**Proteins in Tim-4-captured extracellular vesicles from human MT-2 cell culture medium [1-284 of 568]**

MT-2 is a human T-cell line infected with human T-cell leukemia virus type 1 (HTLV-1) that releases both extracellular vesicles and virus particles of similar size. Culture medium was cleared of cells and debris, passed through a 0.22 µm filter and concentrated by ultrafiltration. Vesicles were then captured on magnetic beads carrying Tim-4, a protein that binds phosphatidylserine exposed on vesicle membranes, and the captured material was further concentrated by polymer precipitation. The aim was to obtain vesicles free of virions.

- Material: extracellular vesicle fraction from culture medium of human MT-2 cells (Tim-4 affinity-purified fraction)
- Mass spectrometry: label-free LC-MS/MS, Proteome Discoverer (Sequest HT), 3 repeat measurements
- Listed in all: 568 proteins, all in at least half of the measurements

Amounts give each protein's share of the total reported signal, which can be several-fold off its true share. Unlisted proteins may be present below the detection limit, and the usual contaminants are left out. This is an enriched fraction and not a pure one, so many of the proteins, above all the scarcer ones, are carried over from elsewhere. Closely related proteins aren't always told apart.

symbol	accession	protein	share (%)	usual location
ANXA5	P08758	Annexin A5	5.9	
ANXA6	P08133	Annexin A6	5.8	cytoplasm and melanosome
HLA-B	P01889	HLA class I histocompatibility antigen, B alpha chain	3.8	cell membrane and endoplasmic reticulum
TFRC	P02786	Transferrin receptor protein 1	3.7	cell membrane and melanosome
SLC3A2	P08195	Amino acid transporter heavy chain SLC3A2	3.1	apical cell membrane and cell membrane
GAPDH	P04406	Glyceraldehyde-3-phosphate dehydrogenase	2.8	cytoplasm and cytosol
HLA-A	P04439	HLA class I histocompatibility antigen, A alpha chain	2.5	cell membrane and endoplasmic reticulum
TUBB	P07437	Tubulin beta chain	2.3	cytoplasm and cytoskeleton
MFGE8	Q08431	Lactadherin	2.2	membrane and secreted
TUBA1B	P68363	Tubulin alpha-1B chain	2.2	cytoplasm and cytoskeleton
SLC1A5	Q15758	Neutral amino acid transporter B(0)	1.8	cell membrane and melanosome
ANXA2	P07355	Annexin A2	1.8	secreted and extracellular space
SDCBP	O00560	Syntenin-1	1.6	cell junction and focal adhesion
CD70	P32970	CD70 antigen	1.3	cell membrane
ACTB	P60709	Actin, cytoplasmic 1	1.3	cytoplasm and cytoskeleton
ICAM1	P05362	Intercellular adhesion molecule 1	1.3	membrane
CLTC	Q00610	Clathrin heavy chain 1	1.1	cytoplasmic vesicle membrane and membrane
SLC5A6	Q9Y289	Sodium-dependent multivitamin transporter	1.1	cell membrane and apical cell membrane
PDCD6IP	Q8WUM4	Programmed cell death 6-interacting protein	0.99	cytoplasm and cytosol
MSN	P26038	Moesin	0.96	cell membrane and cytoplasm
PKM	P14618	Pyruvate kinase PKM	0.83	cytoplasm and nucleus
PDCD6	O75340	Programmed cell death protein 6	0.83	endoplasmic reticulum and cytoplasmic vesicle
ANXA11	P50995	Annexin A11	0.81	cytoplasm and melanosome
RAP1B	P61224	Ras-related protein Rap-1b	0.78	cell membrane and cytoplasm
HSPA8	P11142	Heat shock cognate 71 kDa protein	0.76	cytoplasm and melanosome
ENO1	P06733	Alpha-enolase	0.71	cytoplasm and cell membrane
GNAI2	P04899	Guanine nucleotide-binding protein G(i) subunit alpha-2	0.71	cytoplasm and cytoskeleton
RPLP1	P05386	Large ribosomal subunit protein P1	0.64	
RAB1A	P62820	Ras-related protein Rab-1A	0.63	Golgi and endoplasmic reticulum
ATP1A1	P05023	Sodium/potassium-transporting ATPase subunit alpha-1	0.6	cell membrane and basolateral cell membrane
CD4	P01730	T-cell surface glycoprotein CD4	0.54	cell membrane
RAP2B	P61225	Ras-related protein Rap-2b	0.5	recycling endosome membrane
ATP1B3	P54709	Sodium/potassium-transporting ATPase subunit beta-3	0.49	apical cell membrane and basolateral cell membrane
CD82	P27701	CD82 antigen	0.48	cell membrane and cytoplasmic vesicle
CDC42	P60953	Cell division control protein 42 homolog	0.46	cell membrane and cytoplasm
M6PR	P20645	Cation-dependent mannose-6-phosphate receptor	0.45	lysosome
ARF3	P61204	ADP-ribosylation factor 3	0.45	Golgi and cytoplasm
RAB10	P61026	Ras-related protein Rab-10	0.44	cytoplasmic vesicle membrane and Golgi
CACNA2D1	P54289	Voltage-dependent calcium channel subunit alpha-2/delta-1	0.44	membrane and cell membrane
RTN4	Q9NQC3	Reticulon-4	0.43	endoplasmic reticulum and cell membrane
HSP90AB1	P08238	Heat shock protein HSP 90-beta	0.42	cytoplasm and melanosome
GNAI3	P08754	Guanine nucleotide-binding protein G(i) subunit alpha-3	0.41	cytoplasm and cell membrane
RAB35	Q15286	Ras-related protein Rab-35	0.41	cell membrane and membrane
PFN1	P07737	Profilin-1	0.41	cytoplasm and cytoskeleton
RAB7A	P51149	Ras-related protein Rab-7a	0.41	cytoplasmic vesicle and phagosome membrane
EPB41L2	O43491	Band 4.1-like protein 2	0.41	cytoplasm and cytoskeleton
CCT2	P78371	T-complex protein 1 subunit beta	0.4	cytoplasm
ANXA7	P20073	Annexin A7	0.37	
IGF2R	P11717	Cation-independent mannose-6-phosphate receptor	0.37	Golgi and endosome membrane
IGSF8	Q969P0	Immunoglobulin superfamily member 8	0.35	cell membrane
ANXA8	P13928	Annexin A8	0.35	
CD9	P21926	CD9 antigen	0.35	cell membrane and membrane
SFT2D1	Q8WV19	Vesicle transport protein SFT2A	0.34	membrane
IST1	P53990	IST1 homolog	0.34	cytoplasmic vesicle and cytoplasm
RPLP0	P05388	Large ribosomal subunit protein uL10	0.33	nucleus and cytoplasm
SLC7A2	P52569	Cationic amino acid transporter 2	0.32	cell membrane
ANXA4	P09525	Annexin A4	0.32	zymogen granule membrane
TTYH3	Q9C0H2	Protein tweety homolog 3	0.32	cell membrane
DIP2B	Q9P265	Disco-interacting protein 2 homolog B	0.32	cell projection and dendrite
PEF1	Q9UBV8	Peflin	0.31	cytoplasm and endoplasmic reticulum
NRAS	P01111	GTPase NRas	0.31	cell membrane and Golgi
PLXNB2	O15031	Plexin-B2	0.31	cell membrane
LCP1	P13796	Plastin-2	0.31	cytoplasm and cytoskeleton
FSCN1	Q16658	Fascin	0.3	cytoplasm and cytosol
GDI2	P50395	Rab GDP dissociation inhibitor beta	0.3	cytoplasm and membrane
ECE1	P42892	Endothelin-converting enzyme 1	0.3	cell membrane
VIM	P08670	Vimentin	0.29	cytoplasm and cytoskeleton
HSPB1	P04792	Heat shock protein beta-1	0.29	cytoplasm and nucleus
CFL1	P23528	Cofilin-1	0.28	nucleus and cytoplasm
CPNE1	Q99829	Copine-1	0.28	nucleus and cytoplasm
VAMP7	P51809	Vesicle-associated membrane protein 7	0.27	cytoplasmic vesicle and secretory vesicle membrane
RHOG	P84095	Rho-related GTP-binding protein RhoG	0.27	cell membrane
SLC29A1	Q99808	Equilibrative nucleoside transporter 1	0.27	basolateral cell membrane and apical cell membrane
PPP2R1A	P30153	Serine/threonine-protein phosphatase 2A 65 kDa regulatory subunit A alpha isoform	0.26	cytoplasm and nucleus
SLC2A1	P11166	Solute carrier family 2, facilitated glucose transporter member 1	0.26	cell membrane and melanosome
RAB11B	Q15907	Ras-related protein Rab-11B	0.24	recycling endosome membrane and cytoplasmic vesicle
ABCC1	P33527	Multidrug resistance-associated protein 1	0.24	cell membrane and basolateral cell membrane
PACC1	Q9H813	Proton-activated chloride channel	0.23	cell membrane
CLU	P10909	Clusterin	0.23	secreted and cytoplasm
MAP4K4	O95819	Mitogen-activated protein kinase kinase kinase kinase 4	0.23	cytoplasm
PPIA	P62937	Peptidyl-prolyl cis-trans isomerase A	0.23	cytoplasm and secreted
ATIC	P31939	Bifunctional purine biosynthesis protein ATIC	0.23	cytoplasm and cytosol
BSG	P35613	Basigin	0.22	melanosome and cell membrane
EEF2	P13639	Elongation factor 2	0.22	cytoplasm and nucleus
UBA52	P62987	Ubiquitin-ribosomal protein eL40 fusion protein	0.22	cytoplasm and nucleus
CD80	P33681	T-lymphocyte activation antigen CD80	0.22	cell membrane
CPNE8	Q86YQ8	Copine-8	0.21	
MVB12A	Q96EY5	Multivesicular body subunit 12A	0.21	cytoplasm and nucleus
CCT4	P50991	T-complex protein 1 subunit delta	0.21	cytoplasm and melanosome
SLC2A3	P11169	Solute carrier family 2, facilitated glucose transporter member 3	0.2	cell membrane and perikaryon
GNB4	Q9HAV0	Guanine nucleotide-binding protein subunit beta-4	0.19	
ARF6	P62330	ADP-ribosylation factor 6	0.19	cytoplasm and cytosol
CCT5	P48643	T-complex protein 1 subunit epsilon	0.19	cytoplasm and cytoskeleton
PGK1	P00558	Phosphoglycerate kinase 1	0.19	cytoplasm and cytosol
KPNB1	Q14974	Importin subunit beta-1	0.18	cytoplasm and nucleus
RFTN1	Q14699	Raftlin	0.18	cell membrane and cytoplasm
LDHA	P00338	L-lactate dehydrogenase A chain	0.18	cytoplasm
TUBB2A	Q13885	Tubulin beta-2A chain	0.18	cytoplasm and cytoskeleton
STAT1	P42224	Signal transducer and activator of transcription 1-alpha/beta	0.18	cytoplasm and nucleus
MYO1G	B0I1T2	Unconventional myosin-Ig	0.18	cell membrane and cell projection
IPO5	O00410	Importin-5	0.18	cytoplasm and nucleus
LYN	P07948	Tyrosine-protein kinase Lyn	0.18	cell membrane and nucleus
TSPAN14	Q8NG11	Tetraspanin-14	0.17	cell membrane
GGT1	P19440	Glutathione hydrolase 1 proenzyme	0.17	cell membrane
EEF1G	P26641	Elongation factor 1-gamma	0.17	
TUBB6	Q9BUF5	Tubulin beta-6 chain	0.17	cytoplasm and cytoskeleton
SCAMP3	O14828	Secretory carrier-associated membrane protein 3	0.16	membrane
EHD1	Q9H4M9	EH domain-containing protein 1	0.16	recycling endosome membrane and early endosome membrane
SLC1A4	P43007	Neutral amino acid transporter A	0.16	membrane and melanosome
EZR	P15311	Ezrin	0.16	apical cell membrane and cell projection
H2AC20	Q16777	Histone H2A type 2-C	0.16	nucleus and chromosome
PTK7	Q13308	Inactive tyrosine-protein kinase 7	0.16	membrane and cell junction
YWHAZ	P63104	14-3-3 protein zeta/delta	0.16	cytoplasm and melanosome
FLOT1	O75955	Flotillin-1	0.16	cell membrane and endosome
UBA1	P22314	Ubiquitin-like modifier-activating enzyme 1	0.16	cytoplasm and mitochondrion
GNA13	Q14344	Guanine nucleotide-binding protein subunit alpha-13	0.16	cell membrane and melanosome
MCAM	P43121	Cell surface glycoprotein MUC18	0.15	membrane
IGF1R	P08069	Insulin-like growth factor 1 receptor	0.15	cell membrane
FLOT2	Q14254	Flotillin-2	0.15	cell membrane and membrane
RAP2C	Q9Y3L5	Ras-related protein Rap-2c	0.15	cytoplasm and recycling endosome membrane
VPS28	Q9UK41	Vacuolar protein sorting-associated protein 28 homolog	0.15	cell membrane and late endosome membrane
TSG101	Q99816	Tumor susceptibility gene 101 protein	0.14	cytoplasm and early endosome membrane
TNFAIP2	Q03169	Tumor necrosis factor alpha-induced protein 2	0.14	
NEDD4	P46934	E3 ubiquitin-protein ligase NEDD4	0.13	cytoplasm and nucleus
RPS3	P23396	Small ribosomal subunit protein uS3	0.13	cytoplasm and nucleus
RAP2A	P10114	Ras-related protein Rap-2a	0.13	midbody and cell projection
SLC38A5	Q8WUX1	Sodium-coupled neutral amino acid transporter 5	0.13	cell membrane
RAB2A	P61019	Ras-related protein Rab-2A	0.13	endoplasmic reticulum and melanosome
GART	P22102	Trifunctional purine biosynthetic protein adenosine-3	0.12	
SCRIB	Q14160	Protein scribble homolog	0.12	cell membrane and cell junction
UAP1	Q16222	UDP-N-acetylhexosamine pyrophosphorylase	0.11	cytoplasm and cytosol
CAD	P27708	Multifunctional protein CAD	0.11	cytoplasm and nucleus
MYH9	P35579	Myosin-9	0.11	cytoplasm and cytoskeleton
YKT6	O15498	Synaptobrevin homolog YKT6	0.11	cytoplasm and cytosol
RALA	P11233	Ras-related protein Ral-A	0.11	cell membrane and cleavage furrow
RAB5C	P51148	Ras-related protein Rab-5C	0.11	cell membrane and early endosome membrane
ABCC4	O15439	ATP-binding cassette sub-family C member 4	0.11	basolateral cell membrane and apical cell membrane
EIF4A1	P60842	Eukaryotic initiation factor 4A-I	0.11	cytoplasm and perinuclear region
ATG9A	Q7Z3C6	Autophagy-related protein 9A	0.11	preautophagosomal structure membrane and cytoplasmic vesicle
ABCG2	Q9UNQ0	Broad substrate specificity ATP-binding cassette transporter ABCG2	0.11	cell membrane and apical cell membrane
GARS1	P41250	Glycine--tRNA ligase	0.1	cytoplasm and cell projection
THY1	P04216	Thy-1 membrane glycoprotein	0.1	cell membrane
MITD1	Q8WV92	MIT domain-containing protein 1	0.1	late endosome membrane and midbody
PPP2CB	P62714	Serine/threonine-protein phosphatase 2A catalytic subunit beta isoform	0.1	cytoplasm and nucleus
BROX	Q5VW32	BRO1 domain-containing protein BROX	0.1	nucleus
FERMT3	Q86UX7	Fermitin family homolog 3	0.1	cell projection and podosome
RPS16	P62249	Small ribosomal subunit protein uS9	0.1	cytoplasm and nucleus
NIBAN1	Q9BZQ8	Protein Niban 1	0.1	cytoplasm and membrane
LDHB	P07195	L-lactate dehydrogenase B chain	0.097	cytoplasm and mitochondrion
AARS1	P49588	Alanine--tRNA ligase, cytoplasmic	0.097	cytoplasm and nucleus
APOD	P05090	Apolipoprotein D	0.096	secreted
HSPH1	Q92598	Heat shock protein 105 kDa	0.096	cytoplasm
RPL6	Q02878	Large ribosomal subunit protein eL6	0.096	cytoplasm and cytosol
SLC7A1	P30825	High affinity cationic amino acid transporter 1	0.095	cell membrane
HLA-DRA	P01903	HLA class II histocompatibility antigen, DR alpha chain	0.093	cell membrane and endoplasmic reticulum
XRCC6	P12956	X-ray repair cross-complementing protein 6	0.093	nucleus and chromosome
SLC22A2	O15244	Solute carrier family 22 member 2	0.093	basolateral cell membrane and basal cell membrane
GNG12	Q9UBI6	Guanine nucleotide-binding protein G(I)/G(S)/G(O) subunit gamma-12	0.09	cell membrane
RAB14	P61106	Ras-related protein Rab-14	0.09	recycling endosome and early endosome membrane
VPS37B	Q9H9H4	Vacuolar protein sorting-associated protein 37B	0.09	late endosome membrane
EPB41	P11171	Protein 4.1	0.087	cytoplasm and cytoskeleton
CHMP5	Q9NZZ3	Charged multivesicular body protein 5	0.086	cytoplasm and cytosol
EIF3L	Q9Y262	Eukaryotic translation initiation factor 3 subunit L	0.084	cytoplasm
PPP2R5C	Q13362	Serine/threonine-protein phosphatase 2A 56 kDa regulatory subunit gamma isoform	0.084	nucleus and chromosome
ANO6	Q4KMQ2	Anoctamin-6	0.084	cell membrane
CAPN2	P17655	Calpain-2 catalytic subunit	0.083	cytoplasm and cell membrane
CNP	P09543	2',3'-cyclic-nucleotide 3'-phosphodiesterase	0.083	membrane and melanosome
ARL6IP5	O75915	PRA1 family protein 3	0.082	endoplasmic reticulum and cell membrane
ICAM3	P32942	Intercellular adhesion molecule 3	0.082	membrane
XPO1	O14980	Exportin-1	0.082	cytoplasm and nucleus
RPS17	P08708	Small ribosomal subunit protein eS17	0.082	cytoplasm and nucleus
RAB8A	P61006	Ras-related protein Rab-8A	0.08	cell membrane and Golgi
ALCAM	Q13740	CD166 antigen	0.079	cell membrane and cell projection
FMNL2	Q96PY5	Formin-like protein 2	0.079	cytoplasm
DNAJC13	O75165	DnaJ homolog subfamily C member 13	0.078	early endosome and early endosome membrane
CAPNS1	P04632	Calpain small subunit 1	0.078	cytoplasm and cell membrane
ATP2B4	P23634	Plasma membrane calcium-transporting ATPase 4	0.078	cell membrane and cell projection
ADGRE5	P48960	Adhesion G protein-coupled receptor E5	0.077	cell membrane and secreted
NOTCH1	P46531	Neurogenic locus notch homolog protein 1	0.077	cell membrane and late endosome membrane
ATL3	Q6DD88	Atlastin-3	0.077	endoplasmic reticulum
PSME1	Q06323	Proteasome activator complex subunit 1	0.075	
TENM3	Q9P273	Teneurin-3	0.074	cell membrane and cell projection
PTBP1	P26599	Polypyrimidine tract-binding protein 1	0.074	nucleus
TMED10	P49755	Transmembrane emp24 domain-containing protein 10	0.073	endoplasmic reticulum and Golgi
PSMC3	P17980	26S proteasome regulatory subunit 6A	0.073	cytoplasm and nucleus
TPI1	P60174	Triosephosphate isomerase	0.072	cytoplasm
NAPA	P54920	Alpha-soluble NSF attachment protein	0.071	cell membrane
EIF3A	Q14152	Eukaryotic translation initiation factor 3 subunit A	0.071	cytoplasm
XRCC5	P13010	X-ray repair cross-complementing protein 5	0.071	nucleus and nucleolus
ACTN4	O43707	Alpha-actinin-4	0.07	nucleus and cytoplasm
LAMP1	P11279	Lysosome-associated membrane glycoprotein 1	0.069	lysosome and endosome membrane
UBQLN4	Q9NRR5	Ubiquilin-4	0.069	nucleus and cytoplasm
RARS1	P54136	Arginine--tRNA ligase, cytoplasmic	0.069	cytoplasm and cytosol
SNAP25	P60880	Synaptosomal-associated protein 25	0.069	cytoplasm and perinuclear region
YWHAQ	P27348	14-3-3 protein theta	0.068	cytoplasm
RAN	P62826	GTP-binding nuclear protein Ran	0.068	nucleus and cytoplasm
SNX9	Q9Y5X1	Sorting nexin-9	0.067	cytoplasmic vesicle membrane and cell membrane
PTPRA	P18433	Receptor-type tyrosine-protein phosphatase alpha	0.067	cell membrane and cell junction
FAM151A	Q8WW52	Protein FAM151A	0.067	membrane
CANX	P27824	Calnexin	0.066	endoplasmic reticulum and mitochondrion
FAM114A2	Q9NRY5	Protein FAM114A2	0.066	
TM9SF2	Q99805	Transmembrane 9 superfamily member 2	0.066	endosome membrane and Golgi
ATP8A1	Q9Y2Q0	Phospholipid-transporting ATPase IA	0.064	cytoplasmic vesicle and secretory vesicle
HSPA4	P34932	Heat shock 70 kDa protein 4	0.064	cytoplasm
PLXNA1	Q9UIW2	Plexin-A1	0.063	cell membrane
ADAM10	O14672	Disintegrin and metalloproteinase domain-containing protein 10	0.063	cell membrane and Golgi
HLA-C	P10321	HLA class I histocompatibility antigen, C alpha chain	0.062	cell membrane and endoplasmic reticulum
CYRIB	Q9NUQ9	CYFIP-related Rac1 interactor B	0.062	membrane and mitochondrion
PCNA	P12004	Proliferating cell nuclear antigen	0.061	nucleus
RAB9A	P51151	Ras-related protein Rab-9A	0.061	cell membrane and endoplasmic reticulum
COPB2	P35606	Coatomer subunit beta'	0.061	cytoplasm and cytosol
GPI	P06744	Glucose-6-phosphate isomerase	0.06	cytoplasm and secreted
GCN1	Q92616	Stalled ribosome sensor GCN1	0.06	cytoplasm
RUVBL1	Q9Y265	RuvB-like 1	0.06	nucleus and nucleoplasm
ARRDC1	Q8N5I2	Arrestin domain-containing protein 1	0.06	cell membrane
NAP1L1	P55209	Nucleosome assembly protein 1-like 1	0.059	nucleus and melanosome
ANXA8L1	Q5VT79	Annexin A8-like protein 1	0.059	
RPS18	P62269	Small ribosomal subunit protein uS13	0.059	cytoplasm
PSMD1	Q99460	26S proteasome non-ATPase regulatory subunit 1	0.058	
CLDND1	Q9NY35	Claudin domain-containing protein 1	0.058	cell junction and tight junction
OLA1	Q9NTK5	Obg-like ATPase 1	0.058	cytoplasm and nucleus
MTHFD1	P11586	C-1-tetrahydrofolate synthase, cytoplasmic	0.057	cytoplasm
ARCN1	P48444	Coatomer subunit delta	0.055	cytoplasm and Golgi
DAGLB	Q8NCG7	Diacylglycerol lipase-beta	0.055	cell membrane
GNAS	Q5JWF2	Guanine nucleotide-binding protein G(s) subunit alpha isoforms XLas	0.055	cell membrane and apical cell membrane
FAM234A	Q9H0X4	Protein FAM234A	0.055	membrane
RPSA	P08865	Small ribosomal subunit protein uS2	0.054	cell membrane and cytoplasm
SLC38A2	Q96QD8	Sodium-coupled neutral amino acid symporter 2	0.054	cell membrane
DYNC1H1	Q14204	Cytoplasmic dynein 1 heavy chain 1	0.054	cytoplasm and cytoskeleton
IQGAP1	P46940	Ras GTPase-activating-like protein IQGAP1	0.053	cell membrane and nucleus
GOLGA7	Q7Z5G4	Golgin subfamily A member 7	0.052	Golgi
YWHAE	P62258	14-3-3 protein epsilon	0.052	nucleus and cytoplasm
ATL2	Q8NHH9	Atlastin-2	0.051	endoplasmic reticulum
FAS	P25445	Tumor necrosis factor receptor superfamily member 6	0.051	cell membrane and membrane raft
GSTP1	P09211	Glutathione S-transferase P	0.05	cytoplasm and mitochondrion
EIF5A	P63241	Eukaryotic translation initiation factor 5A-1	0.05	cytoplasm and nucleus
TUBB4A	P04350	Tubulin beta-4A chain	0.05	cytoplasm and cytoskeleton
FMNL1	O95466	Formin-like protein 1	0.049	cytoplasm and cell membrane
ACSL4	O60488	Long-chain-fatty-acid--CoA ligase 4	0.049	mitochondrion and peroxisome
PSMD3	O43242	26S proteasome non-ATPase regulatory subunit 3	0.049	
IGF2BP1	Q9NZI8	Insulin-like growth factor 2 mRNA-binding protein 1	0.049	nucleus and cytoplasm
COPA	P53621	Coatomer subunit alpha	0.048	cytoplasm and Golgi
ROBO1	Q9Y6N7	Roundabout homolog 1	0.048	cell membrane and cell projection
PPA1	Q15181	Inorganic pyrophosphatase	0.048	cytoplasm
PCBP2	Q15366	Poly(rC)-binding protein 2	0.048	nucleus and cytoplasm
GOLT1B	Q9Y3E0	Vesicle transport protein GOT1B	0.048	Golgi
SLC4A7	Q9Y6M7	Sodium bicarbonate cotransporter 3	0.047	basolateral cell membrane and apical cell membrane
JAM2	P57087	Junctional adhesion molecule B	0.047	cell membrane and cell junction
H2BC18	Q5QNW6	Histone H2B type 2-F	0.046	nucleus and chromosome
PSMD7	P51665	26S proteasome non-ATPase regulatory subunit 7	0.046	
TNFAIP3	P21580	Tumor necrosis factor alpha-induced protein 3	0.045	cytoplasm and nucleus
PRKCA	P17252	Protein kinase C alpha type	0.045	cytoplasm and cell membrane
SLC23A2	Q9UGH3	Solute carrier family 23 member 2	0.045	cell membrane
DHX9	Q08211	ATP-dependent RNA helicase A	0.044	nucleus and nucleoplasm
MVB12B	Q9H7P6	Multivesicular body subunit 12B	0.044	endosome and late endosome membrane
RRAS2	P62070	Ras-related protein R-Ras2	0.044	cell membrane and Golgi
SERPINB1	P30740	Leukocyte elastase inhibitor	0.043	secreted and cytoplasm
MYL6	P60660	Myosin light polypeptide 6	0.042	
MET	P08581	Hepatocyte growth factor receptor	0.041	membrane and secreted
L1CAM	P32004	Neural cell adhesion molecule L1	0.041	cell membrane and cell projection
B4GALT1	P15291	Beta-1,4-galactosyltransferase 1	0.041	Golgi and cell membrane
RPS24	P62847	Small ribosomal subunit protein eS24	0.041	cytoplasm and nucleus
COPG1	Q9Y678	Coatomer subunit gamma-1	0.041	cytoplasm and Golgi
LMAN2	Q12907	Vesicular integral-membrane protein VIP36	0.041	endoplasmic reticulum and Golgi
RDX	P35241	Radixin	0.04	cell membrane and cytoplasm
RACK1	P63244	Small ribosomal subunit protein RACK1	0.04	cell membrane and cytoplasm
LY75	O60449	Lymphocyte antigen 75	0.04	membrane
CASK	O14936	Peripheral plasma membrane protein CASK	0.04	nucleus and cytoplasm
FKBP4	Q02790	Peptidyl-prolyl cis-trans isomerase FKBP4	0.04	cytoplasm and cytosol
ESYT1	Q9BSJ8	Extended synaptotagmin-1	0.04	endoplasmic reticulum and cell membrane
TSPAN15	O95858	Tetraspanin-15	0.04	cell membrane and late endosome membrane
RPS26	P62854	Small ribosomal subunit protein eS26	0.04	cytoplasm and cytosol
PCBP1	Q15365	Poly(rC)-binding protein 1	0.039	nucleus and cytoplasm
PRDX2	P32119	Peroxiredoxin-2	0.039	cytoplasm
ATP1A3	P13637	Sodium/potassium-transporting ATPase subunit alpha-3	0.039	cell membrane
FARP1	Q9Y4F1	FERM, ARHGEF and pleckstrin domain-containing protein 1	0.039	cell membrane and synapse
AP2A1	O95782	AP-2 complex subunit alpha-1	0.039	cell membrane and membrane
BCAP31	P51572	B-cell receptor-associated protein 31	0.038	endoplasmic reticulum
SQSTM1	Q13501	Sequestosome-1	0.038	cytoplasmic vesicle and autophagosome
FERMT2	Q96AC1	Fermitin family homolog 2	0.037	cytoplasm and cell cortex
G6PD	P11413	Glucose-6-phosphate 1-dehydrogenase	0.037	cytoplasm and cytosol
TAGLN2	P37802	Transgelin-2	0.037	
RPS7	P62081	Small ribosomal subunit protein eS7	0.037	cytoplasm and cytoskeleton
STXBP2	Q15833	Syntaxin-binding protein 2	0.037	

Classic vesicle components are prominent: annexins A2, A5, A6 and A11, the phosphatidylserine-binding protein lactadherin (MFGE8), syntenin-1 (SDCBP), ALIX (PDCD6IP), the tetraspanin CD82 and many Rab and Rap GTPases. HLA class I chains, the transferrin receptor and amino acid transporters reflect the plasma membrane origin of many vesicles. The T-cell surface protein CD4 and the activation-associated proteins CD70, ICAM1 and CD80 are also present, in line with the activated phenotype of HTLV-1-infected T cells.